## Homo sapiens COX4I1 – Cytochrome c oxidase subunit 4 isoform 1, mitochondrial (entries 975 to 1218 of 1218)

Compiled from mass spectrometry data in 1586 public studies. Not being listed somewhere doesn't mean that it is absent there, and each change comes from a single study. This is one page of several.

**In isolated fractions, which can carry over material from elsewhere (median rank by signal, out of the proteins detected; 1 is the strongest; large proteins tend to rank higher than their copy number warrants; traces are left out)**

iPSC-derived motor neurons, synaptosomes — no. 470 of 3300 (1 study)
HL-60 cells, nucleus — no. 360 of 1900 (1 study)
KE-37 cells, centrosomes — no. 480 of 3000 (1 study)
HCT116 cells, nucleus — no. 560 of 4100 (2 studies, 340 to 780)
REH cells, cell surface — no. 420 of 2300 (1 study)
brain microvascular endothelial cells, extracellular vesicles — no. 480 of 2900 (1 study)
foreskin fibroblasts, nucleus — no. 600 of 4500 (1 study)
brain, extracellular matrix — no. 310 of 1200 (1 study)
PC-3 cells, membranes — no. 610 of 4600 (1 study)
BEAS-2B cells, nucleus — no. 550 of 3600 (1 study)
kidney organoids, cellular fraction — no. 590 of 4100 (1 study)
fetal cortex cerebroids, insoluble extracellular matrix fraction — no. 470 of 2500 (1 study)
A549 cells, late endosomes (Homo sapiens with Influenza A virus) — no. 830 of 7200 (1 study)
SiHa cells, cytoplasm — no. 470 of 2200 (1 study)
K562 cells, NP-40-soluble fraction — no. 780 of 5400 (1 study)
HEK293F cells, cytoplasm — no. 810 of 5700 (1 study)
RPE1 cells, DNA-protein cross-links — no. 530 of 2200 (1 study)
rhabdomyosarcoma cells, membranes — no. 760 of 4500 (1 study)
A549 cells, early endosomes (Homo sapiens with Influenza A virus) — no. 980 of 7400 (1 study)
Ewing sarcoma xenograft tumors, plasma membrane (Homo sapiens with Mus musculus) — no. 500 of 1800 (1 study)
NGP cells, plasma membrane — no. 850 of 5500 (1 study)
Jurkat cells, extracellular vesicles — no. 790 of 4600 (1 study)
metastatic melanoma tissue, extracellular vesicles — no. 930 of 6000 (1 study)
pancreatic cancer cell lines, nucleus — no. 640 of 2800 (1 study)
HAP1 cells, nucleus — no. 600 of 2400 (1 study)
appendix, lysosome-enriched fraction — no. 560 of 2100 (1 study)
Huh7 cells, cytoplasm — no. 930 of 5700 (1 study)
stomach, ultrafiltrate below 10 kDa — no. 510 of 1700 (1 study)
MCF-7 cells, extracellular vesicles — no. 580 of 2100 (1 study)
kidney organoids, extracellular matrix — no. 760 of 3500 (1 study)
ARH-77 cells, cell surface — no. 640 of 2500 (1 study)
HEK293T cells, lysosomes — no. 680 of 2700 (1 study)
IMR-90 cells, soluble fraction — no. 1100 of 7100 (1 study)
hippocampus, lysis buffer extract — no. 870 of 4300 (1 study)
BEL-1 cells, cell surface — no. 640 of 2300 (1 study)
C91/PL cells, virions (Homo sapiens with Human T-lymphotropic virus 1) — no. 610 of 2100 (1 study)
bronchial epithelial cells, mucus — no. 840 of 4000 (1 study)
HEK293 cells, nucleoplasm — no. 850 of 4000 (1 study)
HEK293T cells, FUS droplets — no. 670 of 2400 (1 study)
MM.1S cells, cell surface — no. 760 of 2900 (1 study)
fibroblasts, organelles — no. 1100 of 6700 (1 study)
ARPE-19 cells, early endosomes — no. 750 of 2600 (1 study)
MRC-5 cells, membranes — no. 790 of 2800 (1 study)
NB-EBC1 cells, plasma membrane — no. 1100 of 5000 (1 study)
fibroblasts, organelles (Homo sapiens with Murine respirovirus) — no. 1200 of 6700 (1 study)
white matter, extracellular vesicles — no. 900 of 3500 (1 study)
vascular smooth muscle cells, extracellular vesicles — no. 960 of 3900 (1 study)
iPSC-derived cortical neurons, insoluble fraction — no. 910 of 3200 (1 study)
PC-3 cells, extracellular vesicles — no. 970 of 3600 (1 study)
RPE1 cells, chromatin — no. 1200 of 4600 (1 study)
MDA-MB-231 cells, nucleus — no. 1300 of 4600 (1 study)
HEK293T cells, microsomes — no. 1500 of 5600 (1 study)
fibroblasts, nucleus — no. 1700 of 6600 (1 study)
fibroblasts, nucleus (Homo sapiens with Murine respirovirus) — no. 1900 of 6600 (1 study)

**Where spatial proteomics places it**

mitochondrion — U2OS cells, NCI-H1568 cells, NCI-H1975 cells, NCI-H2009 cells, NCI-H727 cells, Flp-In 293 cells, MRC-5 cells, fibroblasts, HFFF2 cells, liver, HEK293 cells, SGBS adipocytes, THP-1 cells, iNeurons, iPSC-CMs, CFBE41o- cells, A549 cells

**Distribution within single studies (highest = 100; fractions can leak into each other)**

biliary tract cancer cell lines 100, upper aerodigestive tract cancer cell lines 72, pancreas cancer cell lines 71, large intestine cancer cell lines 68, down to thyroid cancer cells 45
hepatocytes 100, Kupffer cells 57, liver sinusoidal endothelial cells 14, hepatic stellate cells 12
RKO cells 100, HT-29 cells 63, induced pluripotent stem cells 48
TT cells 100, KYSE-270 cells 98, SU.86.86 cells 80, COR-L24 cells 22
AsPC-1 cells 100, Hs 766T cells 96, PL45 cells 77, MIA PaCa-2 cells 40
fractions of trophectoderm stem cells: nanovesicles 100, whole 25, extracellular vesicles 8
adipocytes 100, white adipose tissue 61, stromal vascular fraction 45
HuH-1 cells 100, PLC/PRF/5 cells 98, HepG2 cells 85, Huh7 cells 83, down to HLF cells 37
Panc 10.05 cells 100, PANC-1 cells 34, AsPC-1 cells 31, MIA PaCa-2 cells 19, down to SW1990 cells 11
HuH-1 cells 100, PLC/PRF/5 cells 97, HepG2 cells 85, Huh7 cells 83, down to HLF cells 37
bone marrow reticulocytes 100
fractions of HEK293T cells: REEP5-positive ER membrane vesicles 100, whole 96, microsomes 57
fractions of MDA-MB-231 cells: motile vesicles 100, blebbisomes 83, large extracellular vesicles 31, small extracellular vesicles 1

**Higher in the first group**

human ASC/TERT1 adipose-derived mesenchymal stem cells carrying an empty vector | osteogenic induction for 14 days vs growth medium (day 0), mock control cells | 2.5× (n=3)
human ASC/TERT1 adipose-derived mesenchymal stem cells carrying a control shRNA vector | osteogenic induction for 14 days vs growth medium (day 0), control shRNA cells | 2.4× (n=3)
primary human brain astrocytes cultured from healthy cortical tissue | SARS-CoV-2 infection vs mock | 1.4× (n=3)
primary human brain astrocytes cultured from healthy cortical tissue | HIV-1 and SARS-CoV-2 co-infection vs mock | 1.4× (n=3)
sorted CD14++CD16- classical blood monocytes of adults | ARDS vs healthy control | 2× (n=4)
human bone marrow-derived mesenchymal stromal cells expanded in culture | adipogenic differentiation (14 days) vs undifferentiated | 2.2× (n=5)
chronically stimulated human primary CD8+ T cells expanded in culture | TWS119 (7 µmol/L) vs DMSO | 1.7× (n=3)
10-week cortical organoids differentiated from human induced pluripotent stem cells vs human induced pluripotent stem cells (UCLiOO017-A-1 line) | cortical organoids (IDMA medium) vs undifferentiated iPSCs | 2× (n=3)
10-week cortical organoids differentiated from human induced pluripotent stem cells vs human induced pluripotent stem cells (UCLiOO017-A-1 line) | cortical organoids (BrainPhys medium) vs undifferentiated iPSCs | 2.7× (n=3)
human neocortex-derived neuroepithelial stem cell cultures | 60 days of differentiation vs undifferentiated stem cells | 2.5× (n=3)
human neocortex-derived neuroepithelial stem cell cultures | 90 days of differentiation vs undifferentiated stem cells | 2× (n=3)
human neocortex-derived neuroepithelial stem cell cultures | 120 days of differentiation vs undifferentiated stem cells | 2.5× (n=2)
adipocytes differentiated in culture from stromal vascular fraction cells of human subcutaneous adipose tissue | rosiglitazone vs solvent control | 3.3× (n=7)
human gingival fibroblasts cultured in vitro | HSV-1 infection 72 h vs 0 h | 1.7× (n=3)
human GSC456 glioblastoma stem cells | YRDC knockdown vs control knockdown, both in high threonine medium | 1.6× (n=4)
human HCC827 lung adenocarcinoma cells | gefitinib-resistant HCC827/GR vs parental HCC827 | 1.9× (n=3)
human HFF-1 foreskin fibroblasts | HCMV infection (72 h) vs mock, in wild-type cells | 1.5× (n=4)
human HFF-1 foreskin fibroblasts | HCMV infection (72 h) vs mock, in ZAP knockout cells | 1.6× (n=4)
NP-40-insoluble fraction of human IMR90 lung fibroblasts | replicative senescent vs proliferative, both ATP-supplemented | 2.5× (n=4)
H9 human embryonic stem cells differentiating into induced neurons by NGN2 induction | day 8 vs day 0 of neuronal differentiation | 1.8× (n=2)
H9 human embryonic stem cells differentiating into induced neurons by NGN2 induction | day 10 vs day 0 of neuronal differentiation | 2× (n=2)
H9 human embryonic stem cells differentiating into induced neurons by NGN2 induction | day 12 vs day 0 of neuronal differentiation | 1.7× (n=2)
human iPSC-derived NGN2-induced glial-free excitatory neurons (igNeurons) differentiated from iPSCs | day 40 neurons vs undifferentiated iPSCs | 1.6× (n=3)
infrarenal abdominal aorta tissue from human adults | aneurysm tissue without thrombus vs control aorta | 2.1× (n=5)
human iPSC-derived cardiomyocytes | day 60 vs day 5 of maturation, wild type | 5.4× (n=3)
human KOLF2.1J iPSCs differentiated into neurons in culture | day 7 of neuronal differentiation vs undifferentiated iPSCs | 1.9× (n=5)
human KOLF2.1J iPSCs differentiated into neurons in culture | day 14 of neuronal differentiation vs undifferentiated iPSCs | 1.9× (n=5)
human KOLF2.1J iPSCs differentiated into neurons in culture | day 21 of neuronal differentiation vs undifferentiated iPSCs | 1.8× (n=5)
human KOLF2.1J iPSCs differentiated into neurons in culture | day 28 of neuronal differentiation vs undifferentiated iPSCs | 1.7× (n=5)
human Ff-I01 iPSCs differentiated into hepatocyte-like cells in 2D culture | day 13 of differentiation vs day 0 iPSCs | 1.7× (n=3)
human Ff-I01 iPSCs differentiated into hepatocyte-like cells in 2D culture | day 17 of differentiation vs day 0 iPSCs | 3.3× (n=2)
human Ff-I01 iPSCs differentiated into hepatocyte-like cells in 2D culture | day 21 of differentiation vs day 0 iPSCs | 2.3× (n=3)
human jejunal enteroids derived from adult stem cells | basal-out suspension culture vs Matrigel culture, both in differentiation medium for 6 days | 2.5× (n=4)
human jejunal enteroids derived from adult stem cells | apical-out suspension culture vs Matrigel culture, both in differentiation medium for 6 days | 2.1× (n=4)
human K562 cells | 10-fold excess cysteine vs complete medium (24 h) | 1.5× (n=4)
immortalized human KM155C25 skeletal muscle satellite cells | differentiation day 2 (48 h) vs proliferating myoblasts (day -1) | 1.3× (n=3)
human MDA-MB-231 breast cancer cells | palbociclib (7 days) vs DMSO, in serum-containing medium | 1.4× (n=2)
human MDA-MB-231 breast cancer cells | palbociclib (7 days) vs DMSO, serum-free medium for the last 24 h | 1.5× (n=3)
human MM.1S multiple myeloma cells | E14 (1 µM, 18 h) vs DMSO | 1.5× (n=4)
mitochondria isolated from COX4I1-knockout human MOLM-13 leukemia cells | wild-type COX4I1 cDNA vs empty vector | 5.5× (n=3)
surface proteins of human monocyte-derived macrophages differentiated in culture from CD14+ blood monocytes | interferon gamma (M1 polarisation) vs M-CSF-only control | 1.8× (n=2)
surface proteins of human monocyte-derived macrophages differentiated in culture from CD14+ blood monocytes | interleukin-4 (M2a polarisation) vs M-CSF-only control | 1.8× (n=2)
human PANC-1 pancreatic cancer cells | RMC-7977 (168 h) vs DMSO | 1.5× (n=3)
prostate tissue from men after radical prostatectomy | prostate cancer (all five grades pooled) vs benign prostatic hyperplasia | 2.4× (n=5)
vastus lateralis skeletal muscle of adult women | long-term endurance training vs untrained, in women | 1.3× (n=8)
patient-derived SU-DIPGXIII diffuse midline glioma cells | FB23-2 (8 µM, 24 h) vs DMSO | 1.8× (n=3)
human SW620 colorectal cancer cells | oxaliplatin vs untreated, both with scramble siRNA | 2.3× (n=3)
human SW620 colorectal cancer cells | oxaliplatin vs untreated, both with OGT knockdown | 1.6× (n=3)
PMA-differentiated human THP-1 macrophages | MVA infection (12 h) vs mock-infected (12 h) | 1.4× (n=2)
PMA-differentiated human THP-1 macrophages | MVA infection with cytosine arabinoside (12 h) vs mock-infected (12 h) | 1.3× (n=2)
PMA-differentiated human THP-1 macrophages vs human THP-1 cells | PMA-differentiated M0 macrophages vs undifferentiated THP-1 monocytes | 1.8× (n=3)
human UM-Chor1 chordoma cells expressing Cas9 | TBXT-inhibiting DARPin D4 vs control DARPin E3_5, both with non-targeting sgRNA | 1.7× (n=3)
tissue-engineered human veins | reconditioning with whole blood vs decellularized | 2.8× (n=15)
human WI-38 fibroblasts made senescent by etoposide treatment | RAD23B siRNA vs non-targeting control siRNA, in etoposide-induced senescent cells | 1.4× (n=4)

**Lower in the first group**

human acute myeloid leukaemia cells | TGS1 knockdown vs control shRNA | 1.7× (n=3)
ascending colon biopsies from pediatric patients | Crohn's disease affected area vs control | 1.6× (n=32)
ascending colon biopsies from pediatric patients | ulcerative colitis affected area vs control | 1.7× (n=30)
primary B cells isolated from human peripheral blood and cultured | EBV infection (2 days) vs uninfected | 1.4× (n=3)
primary B cells isolated from human peripheral blood and cultured | EBV infection (4 days) vs uninfected | 1.9× (n=3)
primary B cells isolated from human peripheral blood and cultured | EBV infection (7 days) vs uninfected | 1.8× (n=3)
primary B cells isolated from human peripheral blood and cultured | EBV infection (14 days) vs uninfected | 1.6× (n=3)
primary B cells isolated from human peripheral blood and cultured | EBV infection (28 days) vs uninfected | 1.6× (n=3)
large extracellular vesicles isolated from blood plasma of healthy adults | 7 days storage vs immediate processing, citrate tube | 4.6× (n=3)
human Calu-3 cells | SARS-CoV-2 infection (24 h) vs mock | 1.4× (n=3)
human cerebral organoids derived from stem cells | day 25 vs day 0 of differentiation | 1.6× (n=4)
human cerebral organoids derived from stem cells | day 43 vs day 0 of differentiation | 1.9× (n=4)
human cerebral organoids derived from stem cells | day 70 vs day 0 of differentiation | 2.3× (n=4)
human cerebral organoids derived from stem cells | day 120 vs day 0 of differentiation | 2.5× (n=4)
extracellular vesicles isolated from the interstitium of human colon tissue | colon tumour vs non-tumour mucosa | 2× (n=10)
formalin-fixed paraffin-embedded tissue from colorectal cancer patients | primary colorectal cancer tumour vs normal colon tissue | 1.6× (n=16)
colon tissue from colorectal cancer patients | colorectal cancer tumor vs adjacent normal tissue | 1.7× (n=45)
laser-microdissected epithelial cells from human fallopian tube lesions and high-grade serous carcinoma | invasive carcinoma vs FOXJ1-negative epithelium | 1.6× (n=6)
human HEK293 cells | MRPS27 knockout vs wild type | 1.6× (n=4)
human HEK293 cells | COX6B1 knockout vs wild type | 2.2× (n=3)
human HEK293 cells | ATP5F1B knockout vs wild type | 2.1× (n=3)
human HEK cells with inducible His-tagged SPG7 | doxycycline-induced SPG7 E409Q vs uninduced (DMSO) | 1.9× (n=5)
human HEK293T cells | MG132 vs DMSO in complete medium | 2.9× (n=4)
human HEK293T cells | MG132 vs DMSO in cysteine-free medium | 2.8× (n=4)
hepatic progenitor cells (day 9 of differentiation) derived from human embryonic stem cells | HNF4A DNA-binding domain deletion vs wild type, at day 9 | 1.9× (n=4)
immature hepatocytes (day 16 of differentiation) derived from human embryonic stem cells | HNF4A DNA-binding domain deletion vs wild type, at day 16 | 2× (n=4)
human HT-29 colorectal adenocarcinoma cells | 25 µM mitragynine (24 h) vs DMSO vehicle | 2× (n=5)
human HT-29 colorectal adenocarcinoma cells | 50 µM mitragynine (24 h) vs DMSO vehicle | 1.6× (n=5)
proliferative early-passage human IMR90 lung fibroblasts | serum starvation (0.01% FBS, 1 day) vs complete medium | 1.6× (n=3)
human induced pluripotent stem cells differentiated into keratinocytes in culture | passage 0 vs day 17 of differentiation | 1.7× (n=5)
human K029A melanoma cells | pitavastatin (24 h) vs DMSO, in BRAF-inhibitor resistant cells | 1.3× (n=3)
lysosomes isolated by Lyso-IP from human K562 CRISPRi cells (total lysosomal extract) | MYLIP knockdown vs non-targeting control | 1.4× (n=3)
formalin-fixed paraffin-embedded kidney transplant biopsies from patients | polyomavirus BK nephropathy vs stable graft function control | 2.2× (n=5, technical repeats)
formalin-fixed paraffin-embedded kidney explant tissue from humans | diabetic kidney disease vs non-diseased kidney | 1.8× (n=5)
kidney organoids differentiated from human induced pluripotent stem cells | day 34 vs day 22 of differentiation | 2.1× (n=3)
liver tissue from patients with hepatocellular carcinoma | hepatocellular carcinoma tumor vs adjacent non-tumor tissue | 1.9× (n=124)
formalin-fixed paraffin-embedded liver tissue from patients with hepatocellular carcinoma | lymphocyte-rich hepatocellular carcinoma vs adjacent normal tissue | 1.6× (n=13)
membrane proteins from human lung adenocarcinoma cell lines | CL1-5 cell line vs CL1-0 cell line | 2.5× (n=3)
human MDA-MB-231 triple-negative breast cancer cells | TR-57 (150 nM, 48 h) vs DMSO vehicle | 2.6× (n=11)
human MDA-MB-231 breast cancer cells vs human MCF-10A breast epithelial cells | MDA-MB-231 triple-negative breast cancer cells vs non-tumorigenic MCF-10A cells | 1.8× (n=9)
WHO grade I meningioma tumour tissue from patients | formalin-fixed paraffin-embedded vs fresh frozen preservation | 1.9× (n=8)
human MHH-ES-1 Ewing sarcoma cells with doxycycline-inducible EWSR1-FLI1 shRNA | doxycycline-induced EWSR1-FLI1 knockdown vs untreated | 1.5× (n=3)
mitochondria isolated from human MOLM-13 Cas9-expressing leukemia cells | COX4I1 sgRNA vs control sgRNA | 3.3× (n=3)
neural progenitor cells differentiated from human induced pluripotent stem cells vs human induced pluripotent stem cells | neural progenitor cells vs pluripotent stem cells | 1.9× (n=6)
3D neural stem cell spheroids derived from human SBAD2 iPSCs by neural induction vs human SBAD2 induced pluripotent stem cells | day 21 neural stem cells vs day 0 iPSCs | 1.6× (n=5)
formalin-fixed paraffin-embedded pancreas tissue from people | acinar cell carcinoma vs normal | 1.6× (n=9)
formalin-fixed paraffin-embedded pancreas tissue from people | pancreatoblastoma vs normal | 2.1× (n=9)
formalin-fixed paraffin-embedded pancreas tissue from people | pancreatic ductal adenocarcinoma vs normal | 1.7× (n=9)
human RD embryonal rhabdomyosarcoma cells | STAU1 knockdown vs control | 1.7× (n=3)
sonicate fluid from arthroplasty components removed at revision surgery from people | periprosthetic joint infection vs non-infectious arthroplasty failure | 1.9× (n=24)
undifferentiated human THP-1 monocytic cells | 20 nm ammonium gold nanoparticles (15 µg/mL, 24 h) vs untreated | 1.5× (n=3)
urothelial bladder cancer tissue from patients | stage T2-T3 grade 3 vs stage Ta grade 1 tumours | 2.2× (n=6)

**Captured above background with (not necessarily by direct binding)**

anti-FLAG pull-downs from human 293 cells transfected with FLAG-AK2 vs anti-FLAG pull-downs from human 293 cells transfected with empty vector | FLAG-AK2 pull-down vs empty vector pull-down, both SDA crosslinked in cells | 9.5× (n=3)
anti-HA pull-downs of ER-enriched post-mitochondrial fractions from human A549 cells | calnexin-HA pull-down vs untagged-cell pull-down, mock-infected | 4.3× (n=6)
surface-biotinylated proteins from immortalized human astrocyte cell line | biotin-labelled surface pull-down vs no-biotin control | quantified only in Astro biotin (n=3)
anti-GFP pull-downs from human ERCC1-deficient cells expressing GFP constructs | GFP-ERCC1 R156W pull-down vs GFP alone, after UV | 2.6× (n=4)
anti-FLAG pull-downs from human cultured cells | COX4-Flag pull-down vs COA7 knockout control | 62× (n=3)
anti-FLAG pull-downs from human cultured cells | TMEM126A-Flag pull-down vs wild-type control, digitonin | 4× (n=3)
streptavidin pull-downs of mitochondrial fractions from human cultured cells expressing TurboID (BF) fusions | NDUFA9 pull-down vs mitochondrial-targeted control, empty vector, DMSO | 2.4× (n=3)
anti-FLAG pull-downs from mitochondria isolated from human Flp-In T-REx 293 cells | FLAG-RVxF-dead Lpg1625 pull-down vs wild-type control pull-down | 2.9× (n=3, technical repeats)
anti-V5 nanobody pull-downs from Toxoplasma gondii ME49-infected human foreskin fibroblasts | V5-MOSPD2 pull-down vs untagged control pull-down | quantified only in V5-MOSPD2 bait (n=2)
GFP-Trap pull-downs from human HEK-293 T-REx Flp-In cells | GFP-METTL9 pull-down vs GFP alone | 4.9× (n=3)
anti-AGT immunoprecipitates from human HEK293 cells | AGT-Mi-expressing cells vs untransfected cells, anti-AGT pull-down | 2.3× (n=3)
anti-FLAG pull-downs from human HEK293 cells | FLAG-SFXN4 pull-down vs control pull-down | 7.3× (n=3)
anti-FLAG pull-downs from human HEK293 cells | COX4-FLAG pull-down vs untagged control | 110× (n=3)
Strep-Tactin pull-downs from human HEK293 Jump-In cells expressing Strep-HA tagged bait | SLC6A8 wild-type pull-down vs GFP alone | 25× (n=2)
streptavidin pull-downs of biotin-labelled proteins from human HEK293 cells expressing mitochondrial matrix-targeted APEX2 | MTS-APEX2 labelling pull-down vs negative control | quantified only in MTS-APEX2 (n=3)
anti-Drp1 nanotrap and GFP-Trap pull-downs from soluble lysates of human HEK293 cells | Drp1 nanotrap D63 pull-down vs GFP-Trap control | 2.1× (n=3)
anti-FLAG pull-downs of mitochondria from human HEK293 Flp-In T-REx cells | FLAG-TOM20 pull-down vs control pull-down | 5× (n=4)
antibody-guided proximity-labeling pull-downs from human HEK293T cells | anti-SSBP1 antibody vs control IgG | 5.7× (n=3)
streptavidin pull-downs of biotinylated proteins from human HEK293T cells transiently expressing APEX2 fusion proteins | GPER1-APEX2 proximity labelling vs APEX2-NES control | 4.4× (n=3)
anti-FLAG pull-downs from human HEK293T cells co-expressing PLD3 and FICD | PLD3-FLAG pull-down vs untagged PLD3 control | quantified only in PLD3-FLAG bait (n=3)
streptavidin pull-downs from methanol-fixed human HEK293T cells expressing profilin 1 variants, labelled in trans with antibody-APEX2 | SunTag-tagged PFN1 C71G vs untagged PFN1 C71G | 2.8× (n=3)
streptavidin pull-downs from methanol-fixed human HEK293T cells expressing profilin 1 variants, labelled in trans with antibody-APEX2 | SunTag-tagged PFN1 M114T vs untagged PFN1 M114T | 2.3× (n=3)
anti-FLAG pull-downs from human HEK293T cells expressing dCas9 and a CXCR4-targeting gRNA | MCP-BEL1-VP16x2 pull-down vs unfused MCP pull-down | quantified only in BEL1-VP16x2 (n=4)
anti-FLAG pull-downs from human HEK293T cells expressing dCas9 and a CXCR4-targeting gRNA | MCP-VP16x2-BEL1 pull-down vs unfused MCP pull-down | quantified only in VP16x2-BEL1 (n=4)
anti-FLAG pull-downs from human HEK293T cells expressing dCas9 and a CXCR4-targeting gRNA | MCP-E1A-HSF1-MLLx3 pull-down vs unfused MCP pull-down | quantified only in E1A-HSF1-MLLx3 (n=4)
anti-FLAG pull-downs from human HEK293T cells expressing dCas9 and a CXCR4-targeting gRNA | MCP-VIRF2-ICP4-11-MLLx3 pull-down vs unfused MCP pull-down | quantified only in VIRF2-ICP4-MLLx3 (n=4)
anti-His pull-downs from human HEK293T Flp-In T-REx cells after DSP cross-linking and digitonin lysis | AFG3L2-His pull-down vs cells without His-tagged bait | 10× (n=4)
anti-His pull-downs from human HEK293T Flp-In T-REx cells after DSP cross-linking and digitonin lysis | AFG3L2 E408Q-His pull-down vs cells without His-tagged bait | 7.3× (n=4)
anti-His magnetic bead pull-downs from lysates of human Huh7 cells | His-VHHp62 pull-down vs beads without VHHp62 | quantified only in WT VHHp62 (n=3)
human Group 3 medulloblastoma cells | NDP52 IP vs control IP, both irradiated | 2.4× (n=3)
KMT2A-rearranged B-cell precursor acute lymphoblastic leukemia patient-derived xenograft cells isolated from spleens of NSG mice | surface biotinylation pull-down vs non-biotinylated control | quantified only in Biotinylated (n=11)
pull-downs from mitochondria of human PLB-985 cells | HSP27 pull-down vs non-bait control | 2.5× (n=6)
APEX2 proximity-labelling streptavidin pull-downs from human U2OS Flp-In T-REx cells expressing mitochondria-anchored FRB-FIS1 | APEX2-ULK1-K46I vs APEX2 alone, both tethered to mitochondria | 3.1× (n=3)
surface-biotinylated proteins from human U-87 MG glioblastoma cells | biotin-labelled surface pull-down vs no-biotin control | quantified only in U87 biotin (n=3)

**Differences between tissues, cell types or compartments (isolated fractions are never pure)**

Homo sapiens | primary adipocytes vs stromal vascular fraction | 2.1× higher (n=7)
extracellular vesicles isolated by density gradient from postmortem brain tissue of individuals with Alzheimer's disease | density fraction 4 (endo-lysosomal-enriched EVs) vs fraction 1 (plasma membrane-enriched EVs) | 3.1× higher (n=8)
extracellular vesicles isolated by density gradient from postmortem brain tissue of individuals with Alzheimer's disease | density fraction 7 (mitochondria-enriched EVs) vs fraction 4 (endo-lysosomal-enriched EVs) | 7.9× higher (n=8)
extracellular vesicles isolated by density gradient from postmortem brain tissue of individuals with Alzheimer's disease | density fraction 8 vs fraction 1 | 48× higher (n=5)
Homo sapiens culture medium | CAF secretome vs colorectal cancer cell secretome | 1.5× lower (n=9)
Homo sapiens CD4+ T cells | membrane/organelle fraction vs cytosol, resting cells | 3.7× higher (n=3)
laser-capture microdissected formalin-fixed lung tissue from humans | epithelium overlying fibroblastic foci vs IPF alveoli | 1.7× higher (n=11)
laser-capture microdissected formalin-fixed lung tissue from humans | fibroblastic foci vs IPF alveoli | 2.7× higher (n=12)
Homo sapiens | fibroblasts vs iPSCs | 1.4× higher (n=3)
Homo sapiens | HCT116 vs HCT15 cells, both with BSA vehicle | 1.5× higher (n=6)
Homo sapiens HEK293F cells | nuclear fraction vs cytoplasmic fraction | 6.6× higher (n=4)
human HEK293T cells expressing cleavable epitope-tagged REEP5 | microsomes vs cell lysate | 1.7× lower (n=3)
human HEK293T cells expressing cleavable epitope-tagged SEC61b | microsomes vs cell lysate | 1.4× lower (n=3)
Homo sapiens | hepatic stellate cells vs hepatocytes | 7.9× lower (n=3)
Homo sapiens | HT-29 cells vs iPSCs | 1.3× higher (n=3)
Homo sapiens iPSC-derived cortical neurons | neurites vs somata, wild-type ZNF804A | 2× lower (n=5)
extracellular vesicles from conditioned medium of human Jurkat cells | 30,000 g pellet vs 10,000 g pellet | 4.3× lower (n=3)
extracellular vesicles from conditioned medium of human Jurkat cells | 100,000 g pellet vs 10,000 g pellet | 12× lower (n=3)
Homo sapiens | KURAMOCHI vs NIHOVCAR3 cells | 1.6× higher (n=6)
Homo sapiens | KURAMOCHI vs CAOV3 cells | 1.5× higher (n=6)
Homo sapiens | liver sinusoidal endothelial cells vs hepatocytes | 6.8× lower (n=3)
Homo sapiens | MCF-7 vs HEK293 cells | 1.6× higher (n=3)
extracellular vesicles from human MDA-MB-231 breast cancer cells | MoVes vs small EVs | 330× higher (n=3)
Homo sapiens | stroma vs tumor epithelium | 2.8× lower (n=15)
Homo sapiens | PC3 vs 22RV1 cells, both vehicle controls in full medium | 2.6× lower (n=2)
Homo sapiens prefrontal cortex | large EVs vs small EVs, both from non-demented controls | 6.8× higher (n=3, technical repeats)
Homo sapiens | RKO cells vs iPSCs | 2.1× higher (n=3)
Homo sapiens | subacromial bursa vs supraspinatus tendon | 1.7× higher (n=7)
human SW480 colorectal cancer cells | small extracellular vesicles vs cell lysate | quantified only in SW480 lysate (n=3)
human SW480 colorectal cancer cells | small membrane-bound remnants vs cell lysate | quantified only in SW480 lysate (n=3)
Homo sapiens trophectoderm stem cells | extruded nanovesicles vs whole cell lysate | 3.3× higher (n=5)
Homo sapiens trophectoderm stem cells | extracellular vesicles vs whole cell lysate | 2.6× lower (n=6)
laser-microdissected formalin-fixed post-mortem human brain tissue | white matter vs cortex in control brain | 2.1× lower (n=3)

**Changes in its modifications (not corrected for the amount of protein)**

S26 phosphorylation (P13073): human pancreatic ductal adenocarcinoma cells | copanlisib plus subasumstat (24 h) vs vehicle control (24 h) | 2.1× higher (n=3)
S26 phosphorylation (P13073): human skin-derived mast cells cultured from skin | SCF (8 min) vs untreated | 2× lower (n=3)
S26 phosphorylation (P13073): human skin-derived mast cells cultured from foreskin tissue | SCF (8 min) vs untreated | 2× lower (n=3)